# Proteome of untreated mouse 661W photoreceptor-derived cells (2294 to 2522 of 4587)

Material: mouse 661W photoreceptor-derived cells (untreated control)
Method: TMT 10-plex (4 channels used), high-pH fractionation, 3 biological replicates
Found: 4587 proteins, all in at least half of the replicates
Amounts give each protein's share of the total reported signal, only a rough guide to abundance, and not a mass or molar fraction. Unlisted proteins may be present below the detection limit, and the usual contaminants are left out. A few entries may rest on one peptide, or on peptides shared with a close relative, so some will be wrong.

Nr3c1, Glucocorticoid receptor — 65 ppm, detected in 2 of 3
Stim1, Stromal interaction molecule 1 — 65 ppm
Larp4, La-related protein 4 — 65 ppm
Cep55, Centrosomal protein of 55 kDa — 65 ppm, detected in 2 of 3
Fcho2, F-BAR domain only protein 2 — 65 ppm
Mrps35, Small ribosomal subunit protein mS35 — 64 ppm, detected in 2 of 3
Sts, Steryl-sulfatase — 64 ppm
Carnmt1, Carnosine N-methyltransferase — 64 ppm
Tbcc, Tubulin-specific chaperone C — 64 ppm, detected in 2 of 3
Parp10, Protein mono-ADP-ribosyltransferase PARP10 — 64 ppm
Atg7, Ubiquitin-like modifier-activating enzyme ATG7 — 64 ppm
Pym1, Partner of Y14 and mago — 64 ppm
Ddhd2, Triacylglycerol hydrolase DDHD2 — 64 ppm
Clpb, Mitochondrial disaggregase — 64 ppm, detected in 2 of 3
Smg1, Serine/threonine-protein kinase SMG1 — 64 ppm
Nme1, Nucleoside diphosphate kinase A — 64 ppm
Ube2c, Ubiquitin-conjugating enzyme E2 C — 64 ppm
Ttc4, Tetratricopeptide repeat protein 4 — 64 ppm
Dnase2, Deoxyribonuclease-2-alpha — 64 ppm, detected in 2 of 3
Arl8b, ADP-ribosylation factor-like protein 8B — 64 ppm
Stk4, Serine/threonine-protein kinase 4 — 64 ppm
Diaph2, Protein diaphanous homolog 2 — 64 ppm
Usp10, Ubiquitin carboxyl-terminal hydrolase 10 — 64 ppm, detected in 2 of 3
Gmppb, Mannose-1-phosphate guanylyltransferase catalytic subunit beta — 64 ppm
Gid8, Glucose-induced degradation protein 8 homolog — 64 ppm
Pank4, 4'-phosphopantetheine phosphatase — 64 ppm, detected in 2 of 3
Atp6v1g1, V-type proton ATPase subunit G 1 — 63 ppm, detected in 2 of 3
Crlf3, Cytokine receptor-like factor 3 — 63 ppm
Cuta, Protein CutA — 63 ppm
Arhgef40, Rho guanine nucleotide exchange factor 40 — 63 ppm
Cisd1, CDGSH iron-sulfur domain-containing protein 1 — 63 ppm
Hypk, Huntingtin-interacting protein K — 63 ppm
Tmed2, Transmembrane emp24 domain-containing protein 2 — 63 ppm
Mpp2, MAGUK p55 subfamily member 2 — 63 ppm
Armc8, Armadillo repeat-containing protein 8 — 63 ppm, detected in 2 of 3
Vav2, Guanine nucleotide exchange factor VAV2 — 63 ppm
Cpsf6, Cleavage and polyadenylation specificity factor subunit 6 — 63 ppm
Fbln1, Fibulin-1 — 63 ppm
Emc2, ER membrane protein complex subunit 2 — 63 ppm
Dohh, Deoxyhypusine hydroxylase — 63 ppm
Plekha2, Pleckstrin homology domain-containing family A member 2 — 63 ppm
Pde6d, Retinal rod rhodopsin-sensitive cGMP 3',5'-cyclic phosphodiesterase subunit delta — 63 ppm
Chmp3, Charged multivesicular body protein 3 — 63 ppm
Cdk6, Cyclin-dependent kinase 6 — 63 ppm, detected in 2 of 3
Purb, Transcriptional regulator protein Pur-beta — 63 ppm
Ptrh2, Peptidyl-tRNA hydrolase 2, mitochondrial — 63 ppm
Cltb, Clathrin light chain B — 63 ppm, detected in 2 of 3
Praf2, PRA1 family protein 2 — 63 ppm
Ncln, BOS complex subunit NCLN — 63 ppm
Btf3l4, Transcription factor BTF3 homolog 4 — 63 ppm, detected in 2 of 3
Ikbkb, Inhibitor of nuclear factor kappa-B kinase subunit beta — 63 ppm
Raver1, Ribonucleoprotein PTB-binding 1 — 63 ppm
Spg11, Spatacsin — 63 ppm
Ube2o, (E3-independent) E2 ubiquitin-conjugating enzyme UBE2O — 62 ppm
Eml1, Echinoderm microtubule-associated protein-like 1 — 62 ppm, detected in 2 of 3
Appl2, DCC-interacting protein 13-beta — 62 ppm
Prpf3, U4/U6 small nuclear ribonucleoprotein Prp3 — 62 ppm
Vcpip1, Deubiquitinating protein VCPIP1 — 62 ppm
Trim33, E3 ubiquitin-protein ligase TRIM33 — 62 ppm
Trmt1, tRNA (guanine(26)-N(2))-dimethyltransferase — 62 ppm
Ubr1, E3 ubiquitin-protein ligase UBR1 — 62 ppm
Bcl2l13, Bcl-2-like protein 13 — 62 ppm
Cks1b, Cyclin-dependent kinases regulatory subunit 1 — 62 ppm
Cd63, CD63 antigen — 62 ppm
Stxbp3, Syntaxin-binding protein 3 — 62 ppm
Pgpep1, Pyroglutamyl-peptidase 1 — 62 ppm
Xpnpep1, Xaa-Pro aminopeptidase 1 — 61 ppm
Ppa2, Inorganic pyrophosphatase 2, mitochondrial — 61 ppm
Tango6, Transport and Golgi organization protein 6 homolog — 61 ppm
Alg5, Dolichyl-phosphate beta-glucosyltransferase — 61 ppm
Slc16a1, Monocarboxylate transporter 1 — 61 ppm
Otud6b, Deubiquitinase OTUD6B — 61 ppm
Ggct, Gamma-glutamylcyclotransferase — 61 ppm
Wdr13, WD repeat-containing protein 13 — 61 ppm
Acy1, Aminoacylase-1 — 61 ppm, detected in 2 of 3
Vars2, Valine--tRNA ligase, mitochondrial — 61 ppm
Ncapg2, Condensin-2 complex subunit G2 — 61 ppm
Tle4, Transducin-like enhancer protein 4 — 61 ppm, detected in 2 of 3
Atp5mg, ATP synthase F(0) complex subunit g, mitochondrial — 61 ppm
Tax1bp3, Tax1-binding protein 3 — 61 ppm
Ggcx, Vitamin K-dependent gamma-carboxylase — 61 ppm
Mfn1, Mitofusin-1 — 61 ppm
Rtf1, RNA polymerase-associated protein RTF1 homolog — 61 ppm
Srrm1, Serine/arginine repetitive matrix protein 1 — 61 ppm
Dap3, Small ribosomal subunit protein mS29 — 61 ppm
Glipr2, Golgi-associated plant pathogenesis-related protein 1 — 61 ppm
Bcat2, Branched-chain-amino-acid aminotransferase, mitochondrial — 61 ppm, detected in 2 of 3
Ube4a, Ubiquitin conjugation factor E4 A — 60 ppm
Wbp2, WW domain-binding protein 2 — 60 ppm
Bub1b, Mitotic checkpoint serine/threonine-protein kinase BUB1 beta — 60 ppm
Elp3, Elongator complex protein 3 — 60 ppm
Grcc10, Protein C10 — 60 ppm
Prkcd, Protein kinase C delta type — 60 ppm
Msrb3, Methionine-R-sulfoxide reductase B3, mitochondrial — 60 ppm
Polr2c, DNA-directed RNA polymerase II subunit RPB3 — 60 ppm
Hspb8, Heat shock protein beta-8 — 60 ppm
Tbc1d17, TBC1 domain family member 17 — 60 ppm
Ccs, Copper chaperone for superoxide dismutase — 60 ppm
Iqgap3, IQ motif-containing GTPase-activating protein 3 — 60 ppm
Mybbp1a, Myb-binding protein 1A — 60 ppm
Pigt, GPI-anchor transamidase component PIGT — 60 ppm
Rragc, Ras-related GTP-binding protein C — 60 ppm
Chaf1a, Chromatin assembly factor 1 subunit A — 60 ppm
Rabgap1l, Rab GTPase-activating protein 1-like — 60 ppm
Man1b1, Endoplasmic reticulum mannosyl-oligosaccharide 1,2-alpha-mannosidase — 59 ppm
Gm11273, Cytochrome c oxidase subunit 5B, mitochondrial — 59 ppm
Pals2, Protein PALS2 — 59 ppm
Armc10, Armadillo repeat-containing protein 10 — 59 ppm
Cab39l, Calcium-binding protein 39-like — 59 ppm
Hectd1, E3 ubiquitin-protein ligase HECTD1 — 59 ppm
Nudt5, ADP-sugar pyrophosphatase — 59 ppm
Ndufa2, NADH dehydrogenase [ubiquinone] 1 alpha subcomplex subunit 2 — 59 ppm
Nptn, Neuroplastin — 59 ppm
Adrm1, Proteasomal ubiquitin receptor ADRM1 — 59 ppm
Tns1, Tensin-1 — 59 ppm
Rpap1, RNA polymerase II-associated protein 1 — 59 ppm
Wdr91, WD repeat-containing protein 91 — 59 ppm
Uvrag, UV radiation resistance-associated protein — 59 ppm
Slc39a8, Metal cation symporter ZIP8 — 59 ppm, detected in 2 of 3
Tbrg4, FAST kinase domain-containing protein 4 — 59 ppm, detected in 2 of 3
Nemf, Ribosome quality control complex subunit NEMF — 59 ppm, detected in 2 of 3
Optn, Optineurin — 59 ppm
Osbpl3, Oxysterol-binding protein-related protein 3 — 59 ppm, detected in 2 of 3
Hint2, Adenosine 5'-monophosphoramidase HINT2 — 58 ppm
Vkorc1l1, Vitamin K epoxide reductase complex subunit 1-like protein 1 — 58 ppm
Sumf2, Inactive C-alpha-formylglycine-generating enzyme 2 — 58 ppm
Trim3, Tripartite motif-containing protein 3 — 58 ppm
Zbtb8os, Protein archease — 58 ppm
Ap2s1, AP-2 complex subunit sigma — 58 ppm
Snx17, Sorting nexin-17 — 58 ppm
Ube2a, Ubiquitin-conjugating enzyme E2 A — 58 ppm
Slc7a1, High affinity cationic amino acid transporter 1 — 58 ppm
Arhgef11, Rho guanine nucleotide exchange factor (GEF) 11 — 58 ppm
Cds2, Phosphatidate cytidylyltransferase 2 — 58 ppm
Lix1l, LIX1-like protein — 58 ppm
Ctsl, Procathepsin L — 58 ppm
Pus1, Pseudouridylate synthase 1 homolog — 57 ppm, detected in 2 of 3
Ssu72, RNA polymerase II subunit A C-terminal domain phosphatase SSU72 — 57 ppm
G3bp2, Ras GTPase-activating protein-binding protein 2 — 57 ppm
Exoc1, Exocyst complex component 1 — 57 ppm
Slc1a3, Excitatory amino acid transporter 1 — 57 ppm
Pdcd6, Programmed cell death protein 6 — 57 ppm
Timm8a1, Mitochondrial import inner membrane translocase subunit Tim8 A — 57 ppm, detected in 2 of 3
Cnot11, CCR4-NOT transcription complex subunit 11 — 57 ppm
Ifi47, GTP-binding protein — 57 ppm
Nek9, Serine/threonine-protein kinase Nek9 — 57 ppm
Ppwd1, Peptidylprolyl isomerase domain and WD repeat-containing protein 1 — 57 ppm
Stt3b, Dolichyl-diphosphooligosaccharide--protein glycosyltransferase subunit STT3B — 57 ppm
Trmt5, tRNA (guanine(37)-N(1))-methyltransferase — 57 ppm
Pcif1, mRNA (2'-O-methyladenosine-N(6)-)-methyltransferase — 57 ppm
Uprt, Uracil phosphoribosyltransferase homolog — 57 ppm
Nfs1, Cysteine desulfurase — 57 ppm
Ap1s1, AP-1 complex subunit sigma-1A — 57 ppm
Acy3, N-acyl-aromatic-L-amino acid amidohydrolase (carboxylate-forming) — 57 ppm
1700021F05Rik, Protein 1700021F05Rik — 57 ppm
Ccdc124, Coiled-coil domain-containing protein 124 — 57 ppm
Atp6ap1, V-type proton ATPase subunit S1 — 57 ppm
Ndufs2, NADH dehydrogenase [ubiquinone] iron-sulfur protein 2, mitochondrial — 57 ppm, detected in 2 of 3
Hnrnpdl, Heterogeneous nuclear ribonucleoprotein D-like — 56 ppm, detected in 2 of 3
Sumo1, Small ubiquitin-related modifier 1 — 56 ppm, detected in 2 of 3
Cluh, Clustered mitochondria protein homolog — 56 ppm, detected in 2 of 3
Mrpl41, Large ribosomal subunit protein mL41 — 56 ppm
Lrrc8c, Volume-regulated anion channel subunit LRRC8C — 56 ppm
Cbl, E3 ubiquitin-protein ligase CBL — 56 ppm
Pdk3, [Pyruvate dehydrogenase (acetyl-transferring)] kinase isozyme 3, mitochondrial — 56 ppm
Hnrnpul2, Heterogeneous nuclear ribonucleoprotein U-like protein 2 — 56 ppm
Lsm8, U6 snRNA-associated Sm-like protein LSm8 — 56 ppm
Osbpl11, Oxysterol-binding protein-related protein 11 — 56 ppm, detected in 2 of 3
Pten, Phosphatidylinositol 3,4,5-trisphosphate 3-phosphatase and dual-specificity protein phosphatase PTEN — 56 ppm
Uck1, Uridine-cytidine kinase 1 — 56 ppm
Wrnip1, ATPase WRNIP1 — 56 ppm
Elmo2, Engulfment and cell motility protein 2 — 56 ppm
Casp7, Caspase-7 — 56 ppm
Strip1, Striatin-interacting protein 1 — 56 ppm
Arhgap10, Rho GTPase-activating protein 10 — 55 ppm
Mrps9, Small ribosomal subunit protein uS9m — 55 ppm
Lpgat1, Acyl-CoA:lysophosphatidylglycerol acyltransferase 1 — 55 ppm
Gla, Alpha-galactosidase — 55 ppm
Cbfb, Core-binding factor subunit beta — 55 ppm
Wdr48, WD repeat-containing protein 48 — 55 ppm
Unc119b, Protein unc-119 homolog B — 55 ppm
Taok1, Serine/threonine-protein kinase TAO1 — 55 ppm
Mthfsd, Methenyltetrahydrofolate synthase domain-containing protein — 55 ppm, detected in 2 of 3
Ahsa2, Activator of 90 kDa heat shock protein ATPase homolog 2 — 55 ppm
Slc12a9, Solute carrier family 12 member 9 — 55 ppm
Arih2, E3 ubiquitin-protein ligase ARIH2 — 55 ppm
Nudt21, Cleavage and polyadenylation specificity factor subunit 5 — 55 ppm
Rab23, Ras-related protein Rab-23 — 55 ppm
Rhot2, Mitochondrial Rho GTPase 2 — 55 ppm
Bpnt2, Golgi-resident adenosine 3',5'-bisphosphate 3'-phosphatase — 55 ppm
Fndc3b, Fibronectin type III domain-containing protein 3B — 55 ppm
Poldip2, Polymerase delta-interacting protein 2 — 55 ppm
Lmf2, Lipase maturation factor 2 — 55 ppm
Hnrnpl, Heterogeneous nuclear ribonucleoprotein L — 55 ppm, detected in 2 of 3
Nt5dc1, 5'-nucleotidase domain-containing protein 1 — 55 ppm
Crybg1, Crystallin beta-gamma domain-containing 1 — 55 ppm
Wdtc1, WD and tetratricopeptide repeats protein 1 — 55 ppm
Arhgap17, Rho GTPase-activating protein 17 — 55 ppm
Lrsam1, E3 ubiquitin-protein ligase LRSAM1 — 55 ppm, detected in 2 of 3
Ptcd3, Small ribosomal subunit protein mS39 — 55 ppm
Nat2, Arylamine N-acetyltransferase 2 — 55 ppm
Vps37b, Vacuolar protein sorting-associated protein 37B — 54 ppm
Pi4k2a, Phosphatidylinositol 4-kinase type 2-alpha — 54 ppm
Tmem245, Transmembrane protein 245 — 54 ppm, detected in 2 of 3
Naa10, N-alpha-acetyltransferase 10 — 54 ppm, detected in 2 of 3
Decr1, 2,4-dienoyl-CoA reductase [(3E)-enoyl-CoA-producing], mitochondrial — 54 ppm
Raph1, Ras association (RalGDS/AF-6) and pleckstrin homology domains 1 — 54 ppm
Chtf18, Chromosome transmission fidelity protein 18 homolog — 54 ppm
Katnb1, Katanin p80 WD40 repeat-containing subunit B1 — 54 ppm
Erbin, Erbin — 54 ppm
Slc25a11, Mitochondrial 2-oxoglutarate/malate carrier protein — 54 ppm, detected in 2 of 3
Tmed4, Transmembrane emp24 domain-containing protein 4 — 54 ppm
Txn2, Thioredoxin, mitochondrial — 54 ppm
Mrpl22, Large ribosomal subunit protein uL22m — 54 ppm
Fcgrt, IgG receptor FcRn large subunit p51 — 54 ppm
Mrrf, Ribosome-recycling factor, mitochondrial — 54 ppm
Hspbap1, HSPB1-associated protein 1 — 54 ppm
Commd3, COMM domain-containing protein 3 — 54 ppm
Slc38a2, Sodium-coupled neutral amino acid symporter 2 — 54 ppm
Pakap, PALM2-AKAP2 fusion protein — 54 ppm
Slc4a7, Anion exchange protein — 54 ppm, detected in 2 of 3
Ppil2, RING-type E3 ubiquitin-protein ligase PPIL2 — 54 ppm, detected in 2 of 3
Faah, Fatty-acid amide hydrolase 1 — 53 ppm
Uevld, Ubiquitin-conjugating enzyme E2 variant 3 — 53 ppm, detected in 2 of 3
Bcl2l11, Bcl-2-like protein 11 — 53 ppm
Prpf39, Pre-mRNA-processing factor 39 — 53 ppm, detected in 2 of 3
Tspan4, Tetraspanin-4 — 53 ppm, detected in 2 of 3
Lbr, Delta(14)-sterol reductase LBR — 53 ppm
Gys1, Glycogen [starch] synthase, muscle — 53 ppm